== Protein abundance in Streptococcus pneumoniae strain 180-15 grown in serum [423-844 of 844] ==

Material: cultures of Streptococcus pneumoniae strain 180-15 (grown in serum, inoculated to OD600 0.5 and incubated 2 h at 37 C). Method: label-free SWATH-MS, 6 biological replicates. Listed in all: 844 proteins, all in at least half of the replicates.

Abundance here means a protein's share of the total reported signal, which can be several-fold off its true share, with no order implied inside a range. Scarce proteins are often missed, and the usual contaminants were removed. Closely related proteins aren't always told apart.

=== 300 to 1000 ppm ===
fabH (Beta-ketoacyl-[acyl-carrier-protein] synthase III); WP_000066737.1 (D-alanine--poly(phosphoribitol) ligase subunit 1); WP_000068050.1 (F0F1 ATP synthase subunit epsilon); WP_000071418.1 (PolC-type DNA polymerase III); WP_000131076.1 (DUF1694 domain-containing protein); WP_000161395.1 (DegV family protein); WP_000177003.1 (UDP-glucose--hexose-1-phosphate uridylyltransferase); WP_000185282.1 (PTS mannose/fructose/sorbose transporter family subunit IID); WP_000232209.1 (3-deoxy-7-phosphoheptulonate synthase); WP_000348123.1 (aquaporin family protein); WP_000357847.1 (Hsp33 family molecular chaperone HslO); WP_000366707.1 (polyamine aminopropyltransferase); WP_000435550.1 (oligoendopeptidase F); WP_000466719.1 (isoprenyl transferase); WP_000584876.1 (ABC transporter ATP-binding protein); WP_000609607.1 (single-stranded DNA-binding protein); WP_000616999.1 (PTS mannose/fructose/sorbose/N-acetylgalactosamine transporter subunit IIC); WP_000711393.1 (class I SAM-dependent RNA methyltransferase); WP_000727279.1 (PDZ domain-containing protein); WP_000759184.1 (amino acid ABC transporter substrate-binding protein); WP_000772209.1 (phosphoribosylamine--glycine ligase); WP_000775047.1 (guanylate kinase); WP_000778706.1 (UDP-N-acetylmuramoyl-tripeptide--D-alanyl-D-alanine ligase); WP_000809625.1 (PTS sugar transporter subunit IIB); WP_000863045.1 (UDP-N-acetylmuramoyl-L-alanine--D-glutamate ligase); WP_000864220.1 (50S ribosomal protein L9); WP_000875461.1 (TIGR01457 family HAD-type hydrolase); WP_000946463.1 (phosphate signaling complex protein PhoU); WP_000974692.1 (D-alanine--D-alanine ligase).
WP_001038476.1 (transporter substrate-binding domain-containing protein); WP_001050241.1 (Mur ligase family protein); WP_001113213.1 (replication-associated recombination protein A); WP_001134538.1 (DegT/DnrJ/EryC1/StrS aminotransferase family protein); WP_001216830.1 (16S rRNA (adenine(1518)-N(6)/adenine(1519)-N(6))-dimethyltransferase RsmA); WP_001227083.1 (UDP-N-acetylglucosamine 1-carboxyvinyltransferase); WP_001293820.1 (aspartate carbamoyltransferase catalytic subunit); WP_001808830.1 (Holliday junction resolvase RuvX); WP_074017678.1 (nucleoid-associated protein); WP_078131892.1 (Gfo/Idh/MocA family oxidoreductase); WP_127821343.1 (fibronectin-binding SSURE repeat adhesin PavB).

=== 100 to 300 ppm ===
licC (Choline-phosphate cytidylyltransferase); macP (Penicillin-binding protein 2a activator MacP); mreC (Cell shape-determining protein MreC); murG (UDP-N-acetylglucosamine--N-acetylmuramyl-(pentapeptide) pyrophosphoryl-undecaprenol N-acetylglucosamine transferase); pyrE (Orotate phosphoribosyltransferase); rsmH (Ribosomal RNA small subunit methyltransferase H); WP_000006155.1 (thiamine diphosphokinase); WP_000018169.1 (DNA mismatch repair protein HexB); WP_000021242.1 (DUF536 domain-containing protein); WP_000027899.1 (4-hydroxy-tetrahydrodipicolinate reductase); WP_000032358.1 (polyisoprenyl-teichoic acid--peptidoglycan teichoic acid transferase Psr); WP_000033830.1 (CBS domain-containing protein); WP_000037113.1 (DUF2969 domain-containing protein); WP_000037277.1 (DNA topoisomerase IV subunit B); WP_000038619.1 (helicase); WP_000039274.1 (mid-cell-anchored protein MapZ); WP_000048055.1 (30S ribosomal protein S21); WP_000062223.1 (ABC transporter ATP-binding protein); WP_000078022.1 (DUF1129 domain-containing protein); WP_000079154.1 (universal stress protein); WP_000085022.1 (ribulose-phosphate 3-epimerase); WP_000099028.1 (5-(carboxyamino)imidazole ribonucleotide synthase); WP_000105232.1 (CTP synthase); WP_000115730.1 (hypothetical protein); WP_000116181.1 (UDP-N-acetylenolpyruvoylglucosamine reductase); WP_000120597.1 (PTS beta-glucoside transporter subunit EIIBCA); WP_000121619.1 (4-hydroxy-tetrahydrodipicolinate synthase).
WP_000122591.1 (DNA polymerase III subunit epsilon); WP_000136833.1 (SPFH domain-containing protein); WP_000151310.1 (nicotinate-nucleotide adenylyltransferase); WP_000162354.1 (Cof-type HAD-IIB family hydrolase); WP_000162487.1 (dihydrofolate reductase); WP_000163693.1 (methionyl-tRNA formyltransferase); WP_000163932.1 (aminoacyl-tRNA hydrolase); WP_000164302.1 (ROK family protein); WP_000166701.1 (carbamoyl-phosphate synthase small subunit); WP_000169080.1 (U32 family peptidase); WP_000173747.1 (ABC transporter ATP-binding protein); WP_000182417.1 (nucleoside-triphosphate diphosphatase); WP_000186955.1 (DUF4231 domain-containing protein); WP_000190401.1 (iron-containing alcohol dehydrogenase); WP_000216436.1 (Asp23/Gls24 family envelope stress response protein); WP_000219014.1 (branched-chain amino acid aminotransferase); WP_000222980.1 (ROK family protein); WP_000230399.1 (O-methyltransferase); WP_000238266.1 (GntR family transcriptional regulator); WP_000239146.1 (histone-lysine N-methyltransferase); WP_000239282.1 (LytR family transcriptional regulator); WP_000241191.1 (ROK family protein); WP_000248305.1 (glycyl radical protein); WP_000254695.1 (glutamate-5-semialdehyde dehydrogenase); WP_000255113.1 (LD-carboxypeptidase); WP_000255769.1 (heat-inducible transcriptional repressor HrcA); WP_000260014.1 (protein jag).
WP_000263201.1 (glutamine amidotransferase); WP_000283785.1 (DNA polymerase III subunit gamma/tau); WP_000285727.1 (transcription antiterminator); WP_000286557.1 (peptidoglycan bridge formation alanyltransferase MurM); WP_000288232.1 (tRNA (adenosine(37)-N6)-threonylcarbamoyltransferase complex ATPase subunit type 1 TsaE); WP_000331928.1 (metal-sulfur cluster assembly factor); WP_000354336.1 (ribonuclease Z); WP_000354924.1 (PFL family protein); WP_000359036.1 (F0F1 ATP synthase subunit delta); WP_000360333.1 (MurR/RpiR family transcriptional regulator); WP_000361406.1 (aminopeptidase P family protein); WP_000364990.1 (YneF family protein); WP_000368611.1 (branched chain amino acid aminotransferase); WP_000370238.1 (1,4-alpha-glucan branching protein GlgB); WP_000380915.1 (GTP cyclohydrolase I FolE); WP_000386347.1 (MarR family transcriptional regulator); WP_000391212.1 (ribosome biogenesis GTPase YqeH); WP_000401770.1 (bifunctional oligoribonuclease/PAP phosphatase NrnA); WP_000405832.1 (N-acetyltransferase); WP_000411764.1 (acetolactate synthase large subunit); WP_000411866.1 (U32 family peptidase); WP_000429299.1 (ribose-5-phosphate isomerase RpiA); WP_000446526.1 (primosomal protein DnaI); WP_000451160.1 (50S ribosomal protein L11 methyltransferase); WP_000451369.1 (class 1b ribonucleoside-diphosphate reductase subunit beta); WP_000453139.1 (Cof-type HAD-IIB family hydrolase); WP_000466297.1 (translation initiation factor IF-3).
WP_000492031.1 (XRE family transcriptional regulator); WP_000499429.1 (noncanonical pyrimidine nucleotidase, YjjG family); WP_000500038.1 (L-serine ammonia-lyase, iron-sulfur-dependent, subunit alpha); WP_000500191.1 (1-acyl-sn-glycerol-3-phosphate acyltransferase); WP_000510591.1 (Asp23/Gls24 family envelope stress response protein); WP_000520642.1 (response regulator transcription factor); WP_000532876.1 (YebC/PmpR family DNA-binding transcriptional regulator); WP_000558554.1 (ATP synthase F0 subunit B); WP_000560726.1 (CBS domain-containing protein); WP_000565515.1 (3-hydroxyacyl-ACP dehydratase FabZ); WP_000565531.1 (ABC transporter ATP-binding protein); WP_000569211.1 (ABC transporter ATP-binding protein); WP_000573197.1; WP_000575607.1 (TatD family deoxyribonuclease); WP_000588707.1 (transketolase); WP_000590303.1 (UDP-N-acetylmuramoyl-L-alanyl-D-glutamate--L-lysine ligase); WP_000590640.1 (response regulator transcription factor); WP_000609890.1 (ribitol-5-phosphate dehydrogenase); WP_000619143.1 (metal ABC transporter ATP-binding protein); WP_000625536.1 (ABC transporter permease); WP_000640789.1 (1-phosphofructokinase); WP_000649422.1 (galactose mutarotase); WP_000654920.1 (ribonuclease R); WP_000655042.1 (tRNA (adenosine(37)-N6)-threonylcarbamoyltransferase complex transferase subunit TsaD); WP_000656538.1 (ABC transporter ATP-binding protein); WP_000658183.1 (phosphate starvation-inducible protein PhoH); WP_000658407.1 (bifunctional folylpolyglutamate synthase/dihydrofolate synthase).
WP_000660615.1 (chromosomal replication initiator protein DnaA); WP_000669493.1 (phosphate-binding protein); WP_000672612.1 (pneumococcal histidine triad protein PhtE); WP_000673687.1 (NAD(P)H-dependent oxidoreductase); WP_000677518.1 (ABC transporter ATP-binding protein); WP_000686924.1 (tRNA (guanosine(37)-N1)-methyltransferase TrmD); WP_000692438.1 (homoserine kinase); WP_000700519.1 (pneumococcal-type histidine triad protein); WP_000701992.1 (dUTP diphosphatase); WP_000702164.1 (3-dehydroquinate synthase); WP_000709226.1 (ferrochelatase); WP_000724073.1 (zinc ABC transporter substrate-binding lipoprotein AdcA); WP_000725145.1 (hypothetical protein); WP_000726140.1 (ABC transporter substrate-binding protein); WP_000727017.1 (CHAP domain-containing protein); WP_000731907.1 (peptidylprolyl isomerase); WP_000732398.1 (bacteriocin-associated integral membrane family protein); WP_000744519.1 (zinc-binding lipoprotein AdcAII); WP_000746338.1 (phosphate ABC transporter substrate-binding protein PstS); WP_000754546.1 (ABC transporter substrate-binding protein); WP_000762070.1 (DegV family protein); WP_000762627.1 (penicillin-binding protein); WP_000763443.1 (Cof-type HAD-IIB family hydrolase); WP_000767195.1 (DUF1827 family protein); WP_000767245.1 (helicase-exonuclease AddAB subunit AddA); WP_000770408.1 (xanthine phosphoribosyltransferase); WP_000777760.1 (hypothetical protein).
WP_000780791.1 (histidine phosphatase family protein); WP_000794748.1 (bifunctional hydroxymethylpyrimidine kinase/phosphomethylpyrimidine kinase); WP_000801941.1 (16S rRNA (guanine(527)-N(7))-methyltransferase RsmG); WP_000805600.1 (5-(carboxyamino)imidazole ribonucleotide mutase); WP_000808448.1 (membrane protein); WP_000822864.1 (hypothetical protein); WP_000835949.1 (membrane protein insertase YidC); WP_000844514.1 (bifunctional biotin--[acetyl-CoA-carboxylase] synthetase/biotin operon repressor); WP_000848700.1 (bifunctional DnaQ family exonuclease/ATP-dependent helicase); WP_000849383.1 ((d)CMP kinase); WP_000850024.1 (bifunctional pyr operon transcriptional regulator/uracil phosphoribosyltransferase PyrR); WP_000850562.1 (DEAD/DEAH box helicase); WP_000852486.1 (replicative DNA helicase); WP_000859864.1 (multidrug efflux ABC transporter subunit PatB); WP_000863509.1 (cysteine desulfurase); WP_000872215.1 (serine hydrolase); WP_000875205.1 (hypothetical protein); WP_000882516.1 (ATP-dependent Clp protease ATP-binding subunit); WP_000886147.1 (A/G-specific adenine glycosylase); WP_000887721.1 (cysteine desulfurase); WP_000889093.1 (arsenate reductase family protein); WP_000895048.1 (DUF948 domain-containing protein); WP_000908154.1 (multidrug efflux ABC transporter subunit PatA); WP_000912474.1 (PTS sugar transporter subunit IIB); WP_000914588.1 (23S rRNA (uracil(1939)-C(5))-methyltransferase RlmD); WP_000915924.1 (NAD(P)H-dependent oxidoreductase); WP_000916795.1 (large conductance mechanosensitive channel protein MscL).
WP_000923573.1 (DNA repair protein RecN); WP_000940733.1 (GTP-sensing pleiotropic transcriptional regulator CodY); WP_000972925.1 (Cof-type HAD-IIB family hydrolase); WP_001002359.1 (hypothetical protein); WP_001003001.1 (ribosome silencing factor); WP_001011630.1 (amino acid ABC transporter permease); WP_001015773.1 (metallophosphoesterase); WP_001029883.1 (translation initiation factor IF-1); WP_001030031.1 (rhodanese-related sulfurtransferase); WP_001034415.1 (arginine repressor); WP_001035034.1 (endonuclease MutS2); WP_001042603.1 (NAD-dependent DNA ligase LigA); WP_001042995.1 (arginine repressor); WP_001051780.1 (DUF3042 family protein); WP_001085703.1 (30S ribosomal protein S14); WP_001090165.1 (tRNA preQ1(34) S-adenosylmethionine ribosyltransferase-isomerase QueA); WP_001095450.1 (RNA-binding virulence regulatory protein CvfB); WP_001096289.1 (DEAD/DEAH box helicase); WP_001101092.1 (YggS family pyridoxal phosphate-dependent enzyme); WP_001102214.1 (proteinase); WP_001117401.1 (4-oxalocrotonate tautomerase); WP_001123803.1 (bifunctional (p)ppGpp synthetase/guanosine-3',5'-bis(diphosphate) 3'-pyrophosphohydrolase); WP_001140412.1 (RidA family protein); WP_001145439.1 (LacI family transcriptional regulator); WP_001151373.1 (shikimate kinase); WP_001162128.1 (flavodoxin); WP_001180974.1 (penicillin-binding protein).
WP_001199652.1 (phosphorylcholine transferase LicD); WP_001202952.1 (pyrimidine-nucleoside phosphorylase); WP_001219427.1 (glycosyltransferase family 4 protein); WP_001227738.1 (DUF1002 domain-containing protein); WP_001229512.1 (peptidoglycan bridge formation alanyltransferase MurN); WP_001230165.1 (lactococcin 972 family bacteriocin); WP_001231246.1 (hypothetical protein); WP_001232538.1 (serine hydroxymethyltransferase); WP_001245361.1 (ABC transporter permease); WP_001265622.1 (50S ribosomal protein L33); WP_001266080.1 (tRNA (guanosine(46)-N7)-methyltransferase TrmB); WP_001269864.1 (chorismate synthase); WP_001273601.1 (30S ribosome-binding factor RbfA); WP_001277403.1 (glutathione-dependent disulfide-bond oxidoreductase); WP_001278301.1 (HIT family protein); WP_001285241.1 (tRNA guanosine(34) transglycosylase Tgt); WP_001287230.1 (class I SAM-dependent methyltransferase); WP_001288288.1 (pyruvate formate lyase-activating protein); WP_001808399.1 (DUF1149 family protein); WP_001808916.1 (ribosome maturation factor RimP); WP_001809189.1 (seryl-tRNA synthetase); WP_001809238.1 (aminodeoxychorismate synthase component I); WP_001809310.1 (pur operon repressor); WP_001809355.1 (hypothetical protein); WP_001809468.1 (Holliday junction branch migration DNA helicase RuvB); WP_001836192.1 (tetratricopeptide repeat protein); WP_001838415.1 (phenylalanine--tRNA ligase subunit alpha).
WP_001838463.1 (TIGR00159 family protein); WP_001840894.1 (DNA topoisomerase IV subunit A); WP_001843991.1 (phosphoribosylaminoimidazolesuccinocarboxamide synthase); WP_001844277.1 (DUF969 domain-containing protein); WP_001844398.1 (helix-turn-helix domain-containing protein); WP_001844786.1 (bifunctional methylenetetrahydrofolate dehydrogenase/methenyltetrahydrofolate cyclohydrolase); WP_014632417.1 (phosphoenolpyruvate phosphomutase); WP_015511312.1 (peptide chain release factor 2); WP_050134921.1 (TRZ/ATZ family protein); WP_074017595.1 (DNA repair protein RadA); WP_074017609.1 (dihydropteroate synthase); WP_074017628.1 (DNA polymerase III subunit alpha); WP_074186898.1 (DNA recombination protein RmuC); WP_099975369.1 (PTS sugar transporter subunit IIA); WP_127821354.1 (D-alanyl-lipoteichoic acid biosynthesis protein DltD).

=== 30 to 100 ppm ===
WP_000008788.1 (heavy metal translocating P-type ATPase); WP_000022557.1 (ABC transporter ATP-binding protein); WP_000033362.1 (dTMP kinase); WP_000076548.1 (indole-3-glycerol phosphate synthase TrpC); WP_000085679.1 (methionine ABC transporter ATP-binding protein); WP_000119153.1 (GntR family transcriptional regulator); WP_000119707.1 (DUF1912 family protein); WP_000121658.1 (HD domain-containing protein); WP_000140849.1 (NADPH-dependent oxidoreductase); WP_000143445.1 (purine-nucleoside phosphorylase); WP_000146855.1 (ribonuclease HIII); WP_000152680.1 (RNA methyltransferase); WP_000157157.1 (lactoylglutathione lyase); WP_000158722.1 (cysteine hydrolase); WP_000159176.1 (transcription repressor NadR); WP_000166477.1 (response regulator transcription factor); WP_000170216.1 (insulinase family protein); WP_000173358.1 (ABC transporter ATP-binding protein); WP_000189477.1 (amino acid ABC transporter ATP-binding protein); WP_000212522.1 (LacI family DNA-binding transcriptional regulator); WP_000221614.1 (DnaD domain protein); WP_000227892.1 (DNA primase); WP_000229085.1 (DEAD/DEAH box helicase); WP_000231797.1 (M20/M25/M40 family metallo-hydrolase); WP_000241401.1 (DJ-1 family protein); WP_000241922.1 (DUF1295 domain-containing protein); WP_000250879.1 (arylsulfatase).
WP_000256916.1 (16S rRNA (cytosine(967)-C(5))-methyltransferase RsmB); WP_000258091.1 (transcription-repair coupling factor); WP_000259249.1 (glutaredoxin-like protein NrdH); WP_000263069.1 (glycoside hydrolase family 125 protein); WP_000268689.1 (hypothetical protein); WP_000275156.1 (rRNA maturation RNase YbeY); WP_000278893.1 (response regulator transcription factor); WP_000282560.1 (aspartate aminotransferase family protein); WP_000323365.1 (ABC transporter ATP-binding protein); WP_000331297.1 (tryptophan synthase subunit beta); WP_000359282.1 (NCS2 family permease); WP_000372529.1 (2-amino-4-hydroxy-6-hydroxymethyldihydropteridine diphosphokinase); WP_000382324.1 (single-stranded-DNA-specific exonuclease RecJ); WP_000390039.1 (HlyC/CorC family transporter); WP_000395438.1 (fructose-6-phosphate aldolase); WP_000403195.1 (RluA family pseudouridine synthase); WP_000454482.1 (ATP-dependent RecD-like DNA helicase); WP_000455537.1 (GNAT family N-acetyltransferase); WP_000510803.1 (phage portal protein); WP_000517372.1 (YtxH domain-containing protein); WP_000571283.1 (ABC transporter ATP-binding protein); WP_000571415.1 (ABC transporter ATP-binding protein); WP_000593608.1 (Cof-type HAD-IIB family hydrolase); WP_000594668.1 (HAMP domain-containing histidine kinase); WP_000607027.1 (excinuclease ABC subunit B); WP_000613699.1 (ribosomal-processing cysteine protease Prp); WP_000615770.1 (thioredoxin).
WP_000638779.1 (copper homeostasis protein CutC); WP_000638914.1 (cysteine desulfurase); WP_000639580.1 (DUF1447 family protein); WP_000642709.1 (competence/damage-inducible protein A); WP_000648104.1 (alanine racemase); WP_000659556.1 (acyl carrier protein); WP_000661000.1 (aminotransferase class I/II-fold pyridoxal phosphate-dependent enzyme); WP_000669745.1 (extracellular solute-binding protein); WP_000680057.1 (NAD(P)/FAD-dependent oxidoreductase); WP_000691685.1 (Trk system potassium transporter TrkA); WP_000699489.1 (phosphopantothenate--cysteine ligase); WP_000700460.1 (pneumococcal-type histidine triad protein); WP_000704388.1 (hydroxymethylglutaryl-CoA reductase, degradative); WP_000714625.1 (amino acid ABC transporter substrate-binding protein); WP_000717457.1 (phosphate acyltransferase PlsX); WP_000732431.1 (bacteriocin-associated integral membrane family protein); WP_000736390.1 (transcriptional activator); WP_000737441.1 (low molecular weight phosphotyrosine protein phosphatase); WP_000749599.1 (DUF4300 family protein); WP_000773233.1 (DUF177 domain-containing protein); WP_000782676.1 (adaptor protein MecA); WP_000795123.1 (acetylxylan esterase); WP_000808215.1 (hypothetical protein); WP_000828831.1 (ABC transporter ATP-binding protein); WP_000833744.1 (Zn-dependent alcohol dehydrogenase); WP_000849617.1 (ribonucleotide reductase assembly protein NrdI); WP_000850184.1 (tRNA (adenosine(37)-N6)-dimethylallyltransferase MiaA).
WP_000855734.1 (23S rRNA (guanosine(2251)-2'-O)-methyltransferase RlmB); WP_000866065.1 (response regulator transcription factor); WP_000881171.1 (Nif3-like dinuclear metal center hexameric protein); WP_000889923.1 (ABC transporter ATP-binding protein); WP_000891767.1 (amino acid ABC transporter ATP-binding protein); WP_000920643.1 (DeoR/GlpR transcriptional regulator); WP_000934017.1 (hypothetical protein); WP_000952982.1 (threonine dehydratase); WP_000966743.1 (recombination protein RecR); WP_000969449.1 (agmatine deiminase); WP_001002623.1 (DUF2130 domain-containing protein); WP_001003495.1 (HD domain-containing protein); WP_001013255.1 (tRNA pseudouridine(55) synthase TruB); WP_001024077.1 (response regulator transcription factor); WP_001025710.1 (LysR family transcriptional regulator); WP_001041073.1 (TlyA family RNA methyltransferase); WP_001061988.1 (phosphorylcholine transferase LicD); WP_001070849.1 (sugar-binding transcriptional regulator); WP_001085884.1 (aminoacyl-tRNA deacylase); WP_001095511.1 (methyltransferase domain-containing protein); WP_001103449.1 (amino acid ABC transporter permease); WP_001114596.1 (DNA-formamidopyrimidine glycosylase); WP_001132196.1 (site-specific tyrosine recombinase XerD); WP_001140364.1 (DUF4299 family protein); WP_001152106.1 (primosomal protein N'); WP_001158255.1 (TetR/AcrR family transcriptional regulator); WP_001166894.1 (16S rRNA (cytidine(1402)-2'-O)-methyltransferase).
WP_001203672.1 (transcriptional repressor NrdR); WP_001218499.1 (SUF system NifU family Fe-S cluster assembly protein); WP_001222592.1 (LysR family transcriptional regulator); WP_001231235.1 (glycosyl hydrolase 25 family protein); WP_001233684.1 (DUF4097 domain-containing protein); WP_001240777.1 (ATP-binding cassette domain-containing protein); WP_001246755.1 (N-carbamoylputrescine amidase); WP_001249309.1 (transcriptional regulator); WP_001253803.1 (acetolactate synthase small subunit); WP_001277917.1 (glutamyl-tRNA synthetase); WP_001284130.1 (phosphopantothenoylcysteine decarboxylase); WP_001809399.1 (class I SAM-dependent methyltransferase); WP_001843998.1 (carbonic anhydrase); WP_001844224.1 (CCA tRNA nucleotidyltransferase); WP_074017681.1 (peptide ABC transporter substrate-binding protein); WP_074186894.1 (glutamate 5-kinase); WP_074186899.1 (bacteriocin-associated integral membrane family protein); WP_074186913.1 (penicillin-binding protein 2); WP_127821348.1 (ClC family H(+)/Cl(-) exchange transporter).

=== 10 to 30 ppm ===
WP_000004139.1 (TetR/AcrR family transcriptional regulator); WP_000083614.1 (hypothetical protein); WP_000103700.1 (peptide ABC transporter permease); WP_000153013.1 (Cof-type HAD-IIB family hydrolase); WP_000158602.1 (thymidylate synthase); WP_000203654.1 (transcription antitermination factor NusB); WP_000362440.1 (chorismate mutase); WP_000444037.1 (inositol monophosphatase family protein); WP_000518011.1 (response regulator transcription factor); WP_000588549.1 (DeoR/GlpR transcriptional regulator); WP_000614990.1 (phosphorylase); WP_000622953.1 (CvpA family protein); WP_000811874.1 (phosphorylcholine transferase LicD); WP_000835715.1 (energy-coupling factor transporter ATPase); WP_000840137.1 (hypothetical protein); WP_000866723.1 (response regulator transcription factor); WP_000918318.1 (hypothetical protein); WP_000924466.1 (dihydroorotase); WP_001048762.1 (ATP-dependent DNA helicase RecG).
WP_001122711.1 (homoserine O-succinyltransferase); WP_001181047.1 (alpha-amylase); WP_001809376.1 (RluA family pseudouridine synthase); WP_074017629.1 (DNA translocase FtsK); WP_074186907.1 (endo-beta-N-acetylglucosaminidase).